# U6 snRNA-associated Sm-like protein LSm2 (gut-2) in Caenorhabditis elegans

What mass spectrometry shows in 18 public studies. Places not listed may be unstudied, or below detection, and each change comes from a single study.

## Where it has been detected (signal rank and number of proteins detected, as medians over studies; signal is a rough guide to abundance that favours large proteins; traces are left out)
  whole organism | rank 1400 of 5200 (2 studies, 1300 to 1500)
  embryo | rank 930 of 1900 (1 study)
  whole body | rank 1600 of 4900 (6 studies, 750 to 2500)
  gonad | rank 1500 of 2500 (1 study)
  whole animal | rank 2200 of 4700 (4 studies, 1100 to 2900)
  dauer larva | rank 1800 of 3100 (1 study)
  young adult | rank 2600 of 5200 (2 studies, 1800 to 3400)
  larva | rank 2100 of 3300 (1 study)

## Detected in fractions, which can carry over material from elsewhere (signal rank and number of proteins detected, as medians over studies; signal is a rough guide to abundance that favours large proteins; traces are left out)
  whole-animal lysate, soluble fraction | rank 940 of 4000 (1 study)

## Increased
  whole adult C. elegans worms | day 5 vs day 1 of adulthood, wild type | 1.8x (n=4)
  whole adult C. elegans worms | day 15 vs day 1 of adulthood, wild type | 2.9x (n=4)

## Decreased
  whole adult C. elegans worms | daf-2(e1370) vs wild type, both at day 15 of adulthood | 5.1x (n=4)

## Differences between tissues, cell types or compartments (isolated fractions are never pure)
  Caenorhabditis elegans | gonad vs intestine, single-worm tissue | 2.6x higher (n=6)
  Caenorhabditis elegans | gonad vs intestine | 3.6x higher (n=3)